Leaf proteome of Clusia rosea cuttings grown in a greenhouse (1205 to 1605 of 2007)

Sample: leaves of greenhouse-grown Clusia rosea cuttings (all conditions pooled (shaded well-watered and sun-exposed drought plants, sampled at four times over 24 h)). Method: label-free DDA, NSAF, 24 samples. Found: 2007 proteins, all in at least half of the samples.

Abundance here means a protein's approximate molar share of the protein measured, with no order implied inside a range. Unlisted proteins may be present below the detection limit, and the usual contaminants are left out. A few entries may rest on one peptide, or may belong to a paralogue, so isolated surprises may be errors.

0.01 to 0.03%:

| id | description |
| --- | --- |
| Cro0.g100078.t1 | Fructose-bisphosphate aldolase 3, chloroplastic |
| Cro0.g100098.t1 | External alternative NAD(P)H-ubiquinone oxidoreductase B1, mitochondrial |
| Cro0.g100239.t1 | Protein NUCLEAR FUSION DEFECTIVE 4 |
| Cro0.g100244.t1 | Cold shock domain-containing protein 4 |
| Cro0.g100593.t1 | Argininosuccinate synthase, chloroplastic |
| Cro0.g100938.t1 | Cysteine synthase |
| Cro0.g100968.t1 | 6-phosphogluconolactonase 3, chloroplastic |
| Cro0.g101769.t1 | Monooxygenase 3 |
| Cro0.g102033.t1 | Pectinesterase inhibitor 10 |
| Cro0.g102139.t1 | (S)-ureidoglycine aminohydrolase |
| Cro0.g102345.t1 | Probable NADH dehydrogenase [ubiquinone] 1 alpha subcomplex subunit 12 |
| Cro0.g102350.t1 | TOM1-like protein 1 |
| Cro0.g102402.t1 | hypothetical protein |
| Cro0.g102523.t1 | Glucan endo-1,3-beta-glucosidase |
| Cro0.g102541.t1 | RNA-binding protein Y14 |
| Cro0.g102648.t1 | Bifunctional aspartate aminotransferase and glutamate/aspartate-prephenate aminotransferase |
| Cro0.g102657.t1 | Violaxanthin de-epoxidase, chloroplastic |
| Cro0.g102745.t1 | Cyanate hydratase |
| Cro0.g102991.t1 | GDP-mannose 3,5-epimerase |
| Cro0.g103018.t1 | Heterogeneous nuclear ribonucleoprotein 1 |
| Cro0.g103153.t1 | hypothetical protein |
| Cro0.g103161.t1 | Probable amidase At4g34880 |
| Cro0.g103301.t1 | Bifunctional protein FolD 2 |
| Cro0.g103375.t1 | Pyridoxal 5'-phosphate synthase-like subunit PDX1.2 |
| Cro0.g103410.t1 | hypothetical protein |
| Cro0.g103966.t1 | Probable carboxylesterase 7 |
| Cro0.g104285.t1 | Agmatine deiminase |
| Cro0.g10450.t1 | HMG-Y-related protein A |
| Cro0.g104597.t1 | 22.0 kDa heat shock protein |
| Cro0.g104634.t1 | Gamma carbonic anhydrase-like 2, mitochondrial |
| Cro0.g104781.t1 | 10 kDa chaperonin 1, chloroplastic |
| Cro0.g10486.t1 | Photosystem I reaction center subunit N, chloroplastic |
| Cro0.g105211.t1 | Probable bifunctional methylthioribulose-1-phosphate dehydratase/enolase-phosphatase E1 |
| Cro0.g105882.t1 | Calcineurin B-like protein 3 |
| Cro0.g106011.t1 | Alpha-galactosidase 3 |
| Cro0.g106159.t1 | Methyl-CpG-binding domain-containing protein 4 |
| Cro0.g106243.t1 | Triose phosphate/phosphate translocator, chloroplastic |
| Cro0.g106277.t1 | Rhodanese-like domain-containing protein 11, chloroplastic |
| Cro0.g106317.t1 | Phosphatidylinositol/phosphatidylcholine transfer protein SFH14 |
| Cro0.g106685.t1 | UBP1-associated protein 2C |
| Cro0.g107017.t1 | Photosynthetic NDH subunit of lumenal location 1, chloroplastic |
| Cro0.g107173.t1 | IAA-amino acid hydrolase ILR1-like 1 |
| Cro0.g107443.t1 | Thiol protease aleurain-like |
| Cro0.g107953.t1 | GTP-binding protein SAR1A |
| Cro0.g10834.t1 | Nucleosome assembly protein 1 |
| Cro0.g108450.t1 | Adenosylhomocysteinase |
| Cro0.g108603.t1 | Isocitrate dehydrogenase |
| Cro0.g108690.t1 | Uncharacterized protein At5g48480 |
| Cro0.g108755.t1 | Polyphenol oxidase, chloroplastic |
| Cro0.g109202.t1 | Protein LOW PSII ACCUMULATION 1, chloroplastic |
| Cro0.g109266.t1 | 50S ribosomal protein L13, chloroplastic |
| Cro0.g109303.t1 | Cold shock domain-containing protein 4 |
| Cro0.g109309.t1 | Protein NUCLEAR FUSION DEFECTIVE 4 |
| Cro0.g109314.t2 | 26S proteasome non-ATPase regulatory subunit 4 homolog |
| Cro0.g109497.t1 | Caffeic acid 3-O-methyltransferase |
| Cro0.g109564.t1 | Protein TRIGALACTOSYLDIACYLGLYCEROL 2, chloroplastic |
| Cro0.g109730.t1 | hypothetical protein |
| Cro0.g109965.t1 | hypothetical protein |
| Cro0.g110427.t1 | RNA-binding protein CP29B, chloroplastic |
| Cro0.g110636.t1 | Probable CoA ligase CCL9 |
| Cro0.g110648.t1 | hypothetical protein |
| Cro0.g110706.t1 | Tropinone reductase homolog At5g06060 |
| Cro0.g110845.t1 | Probable serine protease EDA2 |
| Cro0.g110860.t1 | Probable serine protease EDA2 |
| Cro0.g110867.t1 | Probable serine protease EDA2 |
| Cro0.g110969.t1 | Polyadenylate-binding protein RBP45 |
| Cro0.g111427.t1 | Probable nucleoredoxin 1 |
| Cro0.g111624.t1 | Metacaspase-4 |
| Cro0.g111661.t1 | Argininosuccinate synthase, chloroplastic |
| Cro0.g111791.t1 | Calnexin homolog |
| Cro0.g112029.t1 | Rhodanese-like domain-containing protein 9, chloroplastic |
| Cro0.g112126.t1 | ATP-dependent Clp protease proteolytic subunit-related protein 3, chloroplastic |
| Cro0.g112174.t1 | UBP1-associated protein 2C |
| Cro0.g112266.t1 | Subtilisin-like protease SBT1.7 |
| Cro0.g112896.t1 | Hypersensitive-induced response protein 3 |
| Cro0.g113026.t1 | hypothetical protein |
| Cro0.g113050.t1 | Remorin |
| Cro0.g113193.t1 | 3-hydroxyisobutyryl-CoA hydrolase-like protein 3, mitochondrial |
| Cro0.g113355.t1 | Subtilisin-like protease 3 |
| Cro0.g11474.t1 | Uncharacterized protein Os08g0359500 |
| Cro0.g114907.t1 | Methyl-CpG-binding domain-containing protein 10 |
| Cro0.g114997.t1 | Clathrin light chain 1 |
| Cro0.g115003.t1 | Polyphenol oxidase, chloroplastic |
| Cro0.g115082.t1 | Cell division protein FtsZ homolog 2-2, chloroplastic |
| Cro0.g115235.t1 | Ribosome-binding factor PSRP1, chloroplastic |
| Cro0.g115704.t1 | PLAT domain-containing protein 2 |
| Cro0.g116196.t1 | Berberine bridge enzyme-like 21 |
| Cro0.g116316.t1 | Photosystem I P700 chlorophyll a apoprotein A2 |
| Cro0.g116318.t1 | Photosystem I P700 chlorophyll a apoprotein A1 |
| Cro0.g116401.t1 | Glutathione S-transferase F13 |
| Cro0.g116418.t1 | Uncharacterized protein OsI_027940 |
| Cro0.g116485.t1 | hypothetical protein |
| Cro0.g116594.t1 | Glutelin type-D 1 |
| Cro0.g116908.t1 | Non-classical arabinogalactan protein 31 |
| Cro0.g117016.t1 | hypothetical protein |
| Cro0.g117666.t1 | hypothetical protein |
| Cro0.g117723.t1 | hypothetical protein |
| Cro0.g117796.t1 | Farnesyl pyrophosphate synthase 1 |
| Cro0.g118297.t1 | Ketol-acid reductoisomerase, chloroplastic |
| Cro0.g119025.t1 | Succinate dehydrogenase [ubiquinone] iron-sulfur subunit 2, mitochondrial |
| Cro0.g119074.t1 | Monodehydroascorbate reductase 4, peroxisomal |
| Cro0.g119244.t1 | Probable aquaporin PIP2-5 |
| Cro0.g119460.t1 | Remorin |
| Cro0.g119589.t1 | hypothetical protein |
| Cro0.g119837.t1 | Amidase 1 |
| Cro0.g120164.t1 | Probable zinc metalloprotease EGY2, chloroplastic |
| Cro0.g120211.t1 | T-complex protein 1 subunit delta |
| Cro0.g120341.t1 | 60S ribosomal protein L10 |
| Cro0.g120742.t1 | 50S ribosomal protein L24, chloroplastic |
| Cro0.g120772.t1 | Uncharacterized protein At5g48480 |
| Cro0.g120952.t1 | Protease Do-like 8, chloroplastic |
| Cro0.g121409.t1 | RGG repeats nuclear RNA binding protein B |
| Cro0.g121770.t1 | Inositol monophosphatase 3 |
| Cro0.g122114.t1 | Diacylglycerol kinase 7 |
| Cro0.g12228.t1 | Eukaryotic translation initiation factor 3 subunit B |
| Cro0.g122364.t1 | hypothetical protein |
| Cro0.g122638.t1 | DEAD-box ATP-dependent RNA helicase 56 |
| Cro0.g122974.t1 | Ketol-acid reductoisomerase, chloroplastic |
| Cro0.g123045.t1 | Serine--tRNA ligase |
| Cro0.g123261.t1 | 50S ribosomal protein L15, chloroplastic |
| Cro0.g123833.t1 | NADH dehydrogenase [ubiquinone] flavoprotein 1, mitochondrial |
| Cro0.g123991.t1 | hypothetical protein |
| Cro0.g124083.t1 | Alcohol dehydrogenase-like 2 |
| Cro0.g124084.t1 | Cytochrome c oxidase subunit 6b-1 |
| Cro0.g124106.t1 | 60S ribosomal protein L5 |
| Cro0.g12450.t1 | Nicotinamidase 2 |
| Cro0.g124592.t1 | hypothetical protein |
| Cro0.g124621.t1 | 50S ribosomal protein L27, chloroplastic |
| Cro0.g124626.t1 | hypothetical protein |
| Cro0.g124635.t2 | Protoporphyrinogen oxidase, mitochondrial |
| Cro0.g125471.t1 | Magnesium-protoporphyrin IX monomethyl ester [oxidative] cyclase, chloroplastic |
| Cro0.g125957.t1 | NADH dehydrogenase [ubiquinone] iron-sulfur protein 1, mitochondrial |
| Cro0.g126497.t1 | Dihydropyrimidine dehydrogenase (NADP(+)), chloroplastic |
| Cro0.g1265.t1 | Probable UDP-arabinopyranose mutase 5 |
| Cro0.g12668.t1 | UDP-glycosyltransferase 74F2 |
| Cro0.g127038.t1 | ATP-citrate synthase alpha chain protein 2 |
| Cro0.g127050.t1 | hypothetical protein |
| Cro0.g127427.t1 | Multiple organellar RNA editing factor 9, chloroplastic |
| Cro0.g127478.t1 | Uncharacterized protein At4g06744 |
| Cro0.g13108.t1 | Translocase of chloroplast 33, chloroplastic |
| Cro0.g13482.t1 | hypothetical protein |
| Cro0.g13743.t1 | Sulfite reductase 1 [ferredoxin], chloroplastic |
| Cro0.g13906.t1 | RNA-binding protein CP33, chloroplastic |
| Cro0.g14121.t1 | Short-chain dehydrogenase TIC 32, chloroplastic |
| Cro0.g14222.t1 | Isoprene synthase, chloroplastic |
| Cro0.g14394.t1 | Cytochrome b561 and DOMON domain-containing protein At3g25290 |
| Cro0.g14452.t1 | Monothiol glutaredoxin-S15, mitochondrial |
| Cro0.g14455.t1 | Cytochrome c oxidase subunit 5b-2, mitochondrial |
| Cro0.g15271.t1 | Isoprene synthase, chloroplastic |
| Cro0.g15332.t1 | DEAD-box ATP-dependent RNA helicase 37 |
| Cro0.g15411.t1 | Alpha-L-arabinofuranosidase 1 |
| Cro0.g16016.t1 | Protein SGT1 homolog B |
| Cro0.g16065.t1 | Eukaryotic translation initiation factor 6-2 |
| Cro0.g16342.t1 | Serine hydroxymethyltransferase 3, chloroplastic |
| Cro0.g16500.t1 | RNA-binding protein CP33, chloroplastic |
| Cro0.g16674.t1 | Aspartic proteinase A1 |
| Cro0.g18204.t1 | 2-hydroxyisoflavanone dehydratase |
| Cro0.g18308.t1 | Sucrose synthase |
| Cro0.g18504.t1 | Coatomer subunit beta'-2 |
| Cro0.g18536.t1 | Photosystem II reaction center PSB28 protein, chloroplastic |
| Cro0.g19294.t1 | Pyrroline-5-carboxylate reductase |
| Cro0.g19466.t1 | Pyruvate decarboxylase 1 |
| Cro0.g19569.t1 | hypothetical protein |
| Cro0.g19636.t1 | hypothetical protein |
| Cro0.g19888.t1 | Cysteine protease RD19A |
| Cro0.g20251.t1 | Glutathione reductase, chloroplastic |
| Cro0.g20420.t1 | Peptide-N4-(N-acetyl-beta-glucosaminyl)asparagine amidase A |
| Cro0.g20455.t1 | ESCRT-related protein CHMP1A |
| Cro0.g20517.t1 | 26S proteasome non-ATPase regulatory subunit 14 homolog |
| Cro0.g20563.t1 | Glutathione S-transferase U7 |
| Cro0.g20668.t1 | ER membrane protein complex subunit 7 homolog |
| Cro0.g20922.t1 | Peptidyl-prolyl cis-trans isomerase CYP20-3, chloroplastic |
| Cro0.g21741.t1 | 6-phosphogluconate dehydrogenase, decarboxylating 3, chloroplastic |
| Cro0.g21910.t1 | Ferredoxin-dependent glutamate synthase 1, chloroplastic/mitochondrial |
| Cro0.g22064.t1 | Universal stress protein PHOS34 |
| Cro0.g22070.t1 | hypothetical protein |
| Cro0.g22812.t1 | Importin subunit alpha-1 |
| Cro0.g22841.t1 | PsbP domain-containing protein 7, chloroplastic |
| Cro0.g22997.t1 | Caffeic acid 3-O-methyltransferase |
| Cro0.g23057.t1 | hypothetical protein |
| Cro0.g23215.t1 | CBBY-like protein |
| Cro0.g23359.t1 | Probable UDP-arabinopyranose mutase 5 |
| Cro0.g23641.t1 | ER membrane protein complex subunit 8/9 homolog |
| Cro0.g23647.t1 | Calcineurin B-like protein 3 |
| Cro0.g23888.t1 | Protein NUCLEAR FUSION DEFECTIVE 4 |
| Cro0.g24.t1 | Photosystem I reaction center subunit XI, chloroplastic |
| Cro0.g2401.t1 | Alcohol dehydrogenase class-3 |
| Cro0.g24748.t1 | Coatomer subunit beta'-3 |
| Cro0.g24848.t1 | THO complex subunit 4C |
| Cro0.g2496.t1 | Beta-hexosaminidase 1 |
| Cro0.g25015.t1 | Stearoyl-[acyl-carrier-protein] 9-desaturase, chloroplastic |
| Cro0.g25131.t1 | Aspartate aminotransferase, cytoplasmic |
| Cro0.g2520.t1 | 30S ribosomal protein S9, chloroplastic |
| Cro0.g25796.t1 | hypothetical protein |
| Cro0.g26225.t1 | Abscisic acid receptor PYL8 |
| Cro0.g26396.t1 | Histone deacetylase HDT1 |
| Cro0.g26823.t1 | Tocopherol cyclase, chloroplastic |
| Cro0.g27014.t1 | Beta carbonic anhydrase 1, chloroplastic |
| Cro0.g27548.t1 | 40S ribosomal protein S8 |
| Cro0.g27825.t1 | Abscisic stress-ripening protein 1 |
| Cro0.g28210.t1 | Protein TIC 40, chloroplastic |
| Cro0.g28354.t1 | Uncharacterized protein At2g39795, mitochondrial |
| Cro0.g28691.t2 | Galactokinase |
| Cro0.g28989.t1 | Importin subunit alpha-1a |
| Cro0.g29170.t1 | 6-phosphogluconate dehydrogenase, decarboxylating 2 |
| Cro0.g29419.t1 | Fruit protein pKIWI502 |
| Cro0.g29668.t1 | Protein disulfide-isomerase like 2-2 |
| Cro0.g29692.t1 | Dolichol-phosphate mannosyltransferase subunit 1 |
| Cro0.g30440.t1 | RGS1-HXK1-interacting protein 1 |
| Cro0.g31546.t1 | Calreticulin |
| Cro0.g31596.t1 | DEAD-box ATP-dependent RNA helicase 3, chloroplastic |
| Cro0.g31710.t1 | 3-isopropylmalate dehydratase small subunit 1 |
| Cro0.g31838.t1 | L-ascorbate oxidase homolog |
| Cro0.g31969.t1 | Nodulin-related protein 1 |
| Cro0.g32076.t1 | ABC transporter I family member 6, chloroplastic |
| Cro0.g32193.t1 | T-complex protein 1 subunit theta |
| Cro0.g33190.t1 | GrpE protein homolog 2, mitochondrial |
| Cro0.g34534.t1 | Succinate dehydrogenase [ubiquinone] iron-sulfur subunit 2, mitochondrial |
| Cro0.g34616.t1 | Probable zinc metallopeptidase EGY3, chloroplastic |
| Cro0.g34661.t1 |  |
| Cro0.g35129.t1 | Pyruvate decarboxylase 1 |
| Cro0.g35339.t1 | Protein BOBBER 1 |
| Cro0.g35491.t1 | Probable 2-carboxy-D-arabinitol-1-phosphatase |
| Cro0.g35500.t1 | Putative 4-hydroxy-4-methyl-2-oxoglutarate aldolase 3 |
| Cro0.g35686.t1 | Protein IN CHLOROPLAST ATPASE BIOGENESIS, chloroplastic |
| Cro0.g36388.t1 | Bifunctional bis(5'-adenosyl)-triphosphatase/adenylylsulfatase FHIT |
| Cro0.g36490.t1 | Primary amine oxidase |
| Cro0.g36504.t1 | V-type proton ATPase subunit E |
| Cro0.g36619.t1 | T-complex protein 1 subunit eta |
| Cro0.g3714.t1 | hypothetical protein |
| Cro0.g37763.t1 | Phosphoinositide phospholipase C 2 |
| Cro0.g37836.t1 | Thiosulfate/3-mercaptopyruvate sulfurtransferase 1, mitochondrial |
| Cro0.g39124.t1 | Phragmoplastin DRP1E |
| Cro0.g39806.t1 | SufE-like protein 1, chloroplastic/mitochondrial |
| Cro0.g40000.t1 | 60S ribosomal protein L26-1 |
| Cro0.g40307.t1 | Protein CURVATURE THYLAKOID 1D, chloroplastic |
| Cro0.g40789.t1 | hypothetical protein |
| Cro0.g41182.t1 | Thylakoid lumenal protein TL20.3, chloroplastic |
| Cro0.g41303.t1 | hypothetical protein |
| Cro0.g41375.t1 | T-complex protein 1 subunit beta |
| Cro0.g41443.t1 | PsbP domain-containing protein 5, chloroplastic |
| Cro0.g42379.t1 | Probable fructokinase-6, chloroplastic |
| Cro0.g42516.t1 | Eukaryotic translation initiation factor 3 subunit I |
| Cro0.g42543.t1 | hypothetical protein |
| Cro0.g4301.t1 | CBS domain-containing protein CBSX1, chloroplastic |
| Cro0.g4320.t1 | Glutathione S-transferase U7 |
| Cro0.g43327.t1 | 26.5 kDa heat shock protein, mitochondrial |
| Cro0.g43695.t1 | Adenine phosphoribosyltransferase 1, chloroplastic |
| Cro0.g4393.t1 | Probable cysteine protease RD21B |
| Cro0.g44577.t1 | Cytochrome c oxidase subunit 6b-1 |
| Cro0.g45646.t1 | Probable aquaporin PIP2-5 |
| Cro0.g45669.t1 |  |
| Cro0.g45893.t1 | Internal alternative NAD(P)H-ubiquinone oxidoreductase A1, mitochondrial |
| Cro0.g46529.t1 | Protein disulfide-isomerase |
| Cro0.g47366.t1 | Remorin |
| Cro0.g4766.t1 | Hypersensitive-induced response protein-like protein 2 |
| Cro0.g47878.t1 | 60S ribosomal protein L26-1 |
| Cro0.g4832.t1 | T-complex protein 1 subunit zeta 1 |
| Cro0.g498.t1 | Glycerophosphodiester phosphodiesterase GDPDL3 |
| Cro0.g50805.t1 | hypothetical protein |
| Cro0.g50890.t1 | Eukaryotic translation initiation factor 3 subunit E |
| Cro0.g50920.t1 | 50S ribosomal protein L29, chloroplastic |
| Cro0.g51104.t1 | 60S ribosomal protein L23 |
| Cro0.g5116.t1 | Embryo-specific protein ATS3B |
| Cro0.g5164.t1 | Serine carboxypeptidase-like 49 |
| Cro0.g52124.t1 | REF/SRPP-like protein At1g67360 |
| Cro0.g52482.t1 | Hypersensitive-induced response protein 3 |
| Cro0.g52714.t1 | hypothetical protein |
| Cro0.g529.t1 | Aspartate aminotransferase, cytoplasmic |
| Cro0.g53573.t1 | V-type proton ATPase subunit E |
| Cro0.g54871.t1 | D-3-phosphoglycerate dehydrogenase 1, chloroplastic |
| Cro0.g55164.t1 | Protein mago nashi homolog 2 |
| Cro0.g55274.t1 | Thioredoxin reductase 2 |
| Cro0.g55316.t1 | Peptidyl-prolyl cis-trans isomerase FKBP16-3, chloroplastic |
| Cro0.g55895.t1 | Metalloendoproteinase 1 |
| Cro0.g57590.t1 | Indole-3-glycerol phosphate synthase, chloroplastic |
| Cro0.g5764.t1 | Universal stress protein PHOS32 |
| Cro0.g57881.t1 | Alcohol dehydrogenase-like 2 |
| Cro0.g58175.t1 | Pleckstrin homology domain-containing protein 1 |
| Cro0.g58258.t1 | Sucrose synthase |
| Cro0.g58351.t1 | Puromycin-sensitive aminopeptidase |
| Cro0.g58439.t1 | Serine carboxypeptidase-like 40 |
| Cro0.g59218.t1 | FK506-binding protein 2 |
| Cro0.g59221.t1 | Probable glucan endo-1,3-beta-glucosidase A6 |
| Cro0.g59615.t1 | Ras-related protein RHN1 |
| Cro0.g59739.t1 | Serine/threonine-protein kinase SAPK7 |
| Cro0.g59792.t1 | Protein EXORDIUM-like 2 |
| Cro0.g59821.t1 | Methylmalonate-semialdehyde dehydrogenase [acylating], mitochondrial |
| Cro0.g59979.t1 | Stem-specific protein TSJT1 |
| Cro0.g60039.t1 | Probable inorganic phosphate transporter 1-5 |
| Cro0.g60139.t1 | 17.4 kDa class III heat shock protein |
| Cro0.g60263.t1 | Hexokinase-1 |
| Cro0.g61762.t1 | Protein ACTIVITY OF BC1 COMPLEX KINASE 3, chloroplastic |
| Cro0.g61799.t1 | Heterogeneous nuclear ribonucleoprotein 1 |
| Cro0.g61939.t1 | HMG-Y-related protein A |
| Cro0.g62629.t2 | Ubiquitin receptor RAD23c |
| Cro0.g62634.t1 | hypothetical protein |
| Cro0.g627.t1 | Importin subunit alpha-1 |
| Cro0.g62755.t1 | hypothetical protein |
| Cro0.g62984.t1 | Chlorophyllase-1, chloroplastic |
| Cro0.g63254.t1 | 30S ribosomal protein 2, chloroplastic |
| Cro0.g64047.t1 | RNA-binding protein CP29B, chloroplastic |
| Cro0.g64238.t1 | Serine carboxypeptidase-like 6 |
| Cro0.g64308.t1 | Actin-depolymerizing factor 2 |
| Cro0.g64393.t1 | Ferritin-3, chloroplastic |
| Cro0.g64627.t1 | Alcohol dehydrogenase 1 |
| Cro0.g64730.t1 | Eukaryotic initiation factor 4A-3 |
| Cro0.g65047.t1 | Uncharacterized protein At1g32220, chloroplastic |
| Cro0.g65081.t1 | DEAD-box ATP-dependent RNA helicase 56 |
| Cro0.g65271.t1 | Probable amidase At4g34880 |
| Cro0.g65314.t1 | 26S proteasome regulatory subunit 4 homolog A |
| Cro0.g65718.t1 | Probable 3-hydroxyisobutyrate dehydrogenase-like 1, mitochondrial |
| Cro0.g65734.t1 | Peroxisomal fatty acid beta-oxidation multifunctional protein AIM1 |
| Cro0.g65742.t1 | 3-hydroxyisobutyryl-CoA hydrolase-like protein 3, mitochondrial |
| Cro0.g66577.t1 | Multiple organellar RNA editing factor 9, chloroplastic |
| Cro0.g66579.t1 | Probable NAD(P)H dehydrogenase (quinone) FQR1-like 1 |
| Cro0.g66706.t1 | Probable plastid-lipid-associated protein 12, chloroplastic |
| Cro0.g6704.t1 | Peptidyl-prolyl cis-trans isomerase FKBP16-4, chloroplastic |
| Cro0.g675.t1 | 26S proteasome regulatory subunit 4 homolog A |
| Cro0.g6752.t1 | Cell division protein FtsZ homolog 2-2, chloroplastic |
| Cro0.g67959.t1 | Short-chain dehydrogenase TIC 32, chloroplastic |
| Cro0.g67982.t1 | Sulfite reductase 1 [ferredoxin], chloroplastic |
| Cro0.g68437.t1 | Heparanase-like protein 3 |
| Cro0.g68525.t1 | T-complex protein 1 subunit epsilon |
| Cro0.g68601.t1 | hypothetical protein |
| Cro0.g69158.t1 | hypothetical protein |
| Cro0.g69304.t1 | 60S ribosomal protein L24 |
| Cro0.g69333.t1 | Aquaporin TIP1-1 |
| Cro0.g69512.t1 | Fatty-acid-binding protein 1 |
| Cro0.g71464.t1 | hypothetical protein |
| Cro0.g71764.t1 | Zeaxanthin epoxidase, chloroplastic |
| Cro0.g7182.t1 | Epimerase family protein SDR39U1 homolog, chloroplastic |
| Cro0.g7211.t1 | Chaperone protein dnaJ 10 |
| Cro0.g72144.t1 | Mitochondrial Rho GTPase 1 |
| Cro0.g72409.t1 | 3-hydroxyisobutyryl-CoA hydrolase-like protein 3, mitochondrial |
| Cro0.g73046.t1 | DEAD-box ATP-dependent RNA helicase 38 |
| Cro0.g74317.t1 | Formate--tetrahydrofolate ligase |
| Cro0.g75027.t1 | Alpha-galactosidase 3 |
| Cro0.g75093.t1 | Universal stress protein A-like protein |
| Cro0.g75254.t1 | Uncharacterized methyltransferase At1g78140, chloroplastic |
| Cro0.g75433.t1 | ATP-dependent 6-phosphofructokinase 4, chloroplastic |
| Cro0.g7563.t1 | ERBB-3 BINDING PROTEIN 1 |
| Cro0.g75645.t1 | THO complex subunit 4C |
| Cro0.g76088.t1 | Outer envelope pore protein 16-3, chloroplastic/mitochondrial |
| Cro0.g76528.t1 | Uncharacterized protein At4g06744 |
| Cro0.g7722.t1 | 60S ribosomal protein L18-2 |
| Cro0.g77277.t1 | Subtilisin-like protease 3 |
| Cro0.g775.t1 | Glycine-rich RNA-binding protein 3, mitochondrial |
| Cro0.g77506.t1 | Plasma membrane ATPase 4 |
| Cro0.g780.t1 | hypothetical protein |
| Cro0.g78935.t1 | Heterogeneous nuclear ribonucleoprotein 1 |
| Cro0.g79292.t1 | Haloacid dehalogenase-like hydrolase domain-containing protein At4g39970 |
| Cro0.g79356.t1 | 26S proteasome non-ATPase regulatory subunit 13 homolog B |
| Cro0.g79932.t1 | Alpha-soluble NSF attachment protein |
| Cro0.g79979.t1 | Alpha-L-arabinofuranosidase 1 |
| Cro0.g81011.t1 | Methylthioribose-1-phosphate isomerase |
| Cro0.g81216.t1 | Ycf3-interacting protein 1, chloroplastic |
| Cro0.g8189.t1 | Ribosome-binding factor PSRP1, chloroplastic |
| Cro0.g82105.t1 |  |
| Cro0.g82681.t1 | Photosystem I reaction center subunit psaK, chloroplastic |
| Cro0.g82770.t1 | Monocopper oxidase-like protein SKS1 |
| Cro0.g82819.t1 | ATPase 11, plasma membrane-type |
| Cro0.g82876.t1 | hypothetical protein |
| Cro0.g83080.t1 | hypothetical protein |
| Cro0.g83213.t1 | T-complex protein 1 subunit zeta 2 |
| Cro0.g83985.t1 | Mitochondrial carnitine/acylcarnitine carrier-like protein |
| Cro0.g84425.t1 | Cyclase-like protein 2 |
| Cro0.g84644.t1 | Organellar oligopeptidase A, chloroplastic/mitochondrial |
| Cro0.g84748.t1 | Polyphenol oxidase, chloroplastic |
| Cro0.g84769.t1 | Aldehyde dehydrogenase family 3 member H1 |
| Cro0.g85050.t1 | Protein transport protein SEC13 homolog B |
| Cro0.g8517.t1 | Uncharacterized protein At4g06744 |
| Cro0.g8566.t1 | Presequence protease 2, chloroplastic/mitochondrial |
| Cro0.g86155.t1 | Inositol monophosphatase 3 |
| Cro0.g86218.t1 | Phospholipase A1-IIdelta |
| Cro0.g8630.t1 | ATP-dependent Clp protease proteolytic subunit 6, chloroplastic |
| Cro0.g86809.t1 | hypothetical protein |
| Cro0.g87850.t1 | hypothetical protein |
| Cro0.g88825.t1 | Galactokinase |
| Cro0.g89099.t1 | Acetyl-CoA acetyltransferase, cytosolic 1 |
| Cro0.g89454.t1 | Probable voltage-gated potassium channel subunit beta |
| Cro0.g89695.t1 | Probable cysteine protease RD21B |
| Cro0.g89768.t1 | 26S proteasome non-ATPase regulatory subunit 2 homolog A |
| Cro0.g90183.t1 | Vacuolar-sorting receptor 3 |
| Cro0.g90797.t1 | Dihydropyrimidinase |
| Cro0.g90996.t1 | GEM-like protein 1 |
| Cro0.g92178.t1 | hypothetical protein |
| Cro0.g925.t1 | Putative UDP-rhamnose:rhamnosyltransferase 1 |
| Cro0.g92975.t1 | PITH domain-containing protein At3g04780 |
| Cro0.g933.t1 | Putative UDP-rhamnose:rhamnosyltransferase 1 |
| Cro0.g93739.t1 | Tetratricopeptide repeat domain-containing protein PYG7, chloroplastic |
| Cro0.g93867.t1 | Cytochrome b |
| Cro0.g95264.t1 | Hypersensitive-induced response protein 1 |
| Cro0.g9636.t1 | Light-regulated protein 1, chloroplastic |
| Cro0.g97027.t1 | ATPase 11, plasma membrane-type |
| Cro0.g97479.t1 | hypothetical protein |
| Cro0.g97762.t1 | Protein TIC110, chloroplastic |
| Cro0.g97849.t1 | 26.5 kDa heat shock protein, mitochondrial |
| Cro0.g99489.t1 | hypothetical protein |
| Cro0.g99665.t1 | hypothetical protein |
| Cro0.g99796.t1 | Methylthioribose-1-phosphate isomerase |